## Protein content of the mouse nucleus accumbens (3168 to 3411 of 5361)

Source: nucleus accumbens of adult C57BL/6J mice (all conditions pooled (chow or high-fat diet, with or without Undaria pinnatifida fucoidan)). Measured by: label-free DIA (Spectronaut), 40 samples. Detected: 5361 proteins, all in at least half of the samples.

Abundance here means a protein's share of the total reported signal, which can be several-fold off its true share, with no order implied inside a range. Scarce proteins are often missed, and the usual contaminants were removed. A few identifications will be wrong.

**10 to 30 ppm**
5730455P16Rik; Abl2; Acbd3; Acsl5; Agpat4; Agps; Aktip; Amt; Angel2; Ankrd34a; Apoa4; Appl2; Arhgap6; Arih2; Atg16l1; Atg9a.
Atp5pf; AW551984; B4galnt1; BC068157; C1qa; C2cd4c; C2cd5; Cacng8; Camsap2; Camsap3; Cars2; Cbx5; Ccdc92; Ccz1; Cdc23; Cdc5l.
Chmp2a; Chmp4b; Ciao1; Clcn4; Clmn; Clpx; Clvs2; Cntnap4; Coa7; Commd4; Cops7b; Cpsf6; Crtac1; Cstf2; Cth; Ctnna1.
Dcaf6; Dcc; Dcx; Ddost; Dennd5a; Dffa; Dgkd; Dgkg; Diaph2; Dlgap4; Dock11; Drd1; Eef1e1; Efnb3; Eif2b4; Eif3h.
Elac1; Elmod1; Emb; Entpd1; Eps8; Erbin; Evi5l; Ewsr1; Fbxo21; Fhip1b; Fibp; Fkbp5; Fnbp1l; Gm4845; Gmds; Gns.
Golga2; Gopc; Grik3; Grm1; Gstt3; Hlcs; Hpf1; Hs1bp3; Hspb1; Htatip2; Igsf21; Ipo8; Iqgap1; Irgm1; Itgam; Itsn2.
Jmy; Kcnj9; Kctd8; Kdsr; Kng1; Kras; Lactb; Lamb2; Lhpp; Limd2; Lipt2; Lmtk3; Lrrtm2; Lrtm2; Lsm14b; Lsm2.
Lysmd1; Magi3; Marchf5; Mb21d2; Mboat7; Mcam; Mcat; Memo1; Minpp1; Mlst8; Mob1b/Mob1a; Mpc1; Mrpl19; Mrpl37; Mrpl40; Mrpl45.
Mrps15; Mrps16; Mrps2; Mrps22; Mrps26; Mrps28; Mtch2; Mvk; Napepld; Ndufa5; Ndufaf4; Ndufb8; Necap2; Nell2; Nhsl2; Nlgn4l.
Nr3c1; Nrip2; Nsun2; Ntrk3; Nup35; Nwd2; Osbpl9; Ostf1; Pak4; Pakap; Pals1; Pcdh9; Pcyt1a; Pdyn; Pikfyve; Pip5k1a.
Plxnc1; Pnkd; Pnkp; Ppif; Ppp1r3f; Prex2; Prpf31; Prrc2a; Psd; Psmb8; Ptma; Ptprj; Pycard; Uncharacterized protein C1orf198 homolog (Q8C3W1); Qrsl1; Rab33b.
Rab3ip; Rabepk; Rabggtb; Ralbp1; Ralgapb; Rbp4; Rcn1; Rell2; Retreg3; Rmc1; Rpl19; Rpn2; Rrm2b; Samhd1; Scp2; Sez6.
Sf3a1; Slc25a23; Smarca4; Snrk; Snrpb/Snrpn; Snrpd1; Sntb1; Snx18; Sorl1; Spast; Spcs2; Spock1; Spryd7; Sqor; Sqstm1; Srsf11.
Srsf4; Ssrp1; Stambp; Supt5h; Svop; Synj2bp; Syt6; Sytl5; Taok2; Tbc1d15; Tbc1d5; Tdrd7; Tex2; Timm29; Tmem106b; Tmem35a.
Tmem94; Tprkb; Trappc12; Tsc2; Tubgcp3; Ubash3b; Ube2a; Ube2g1; Ube2i; Ube3c; Ubr3; Usp39; Uvrag; Vars2; Vps36; Wdr82.
Xrn2; Zc2hc1a; Znf207; Zyx.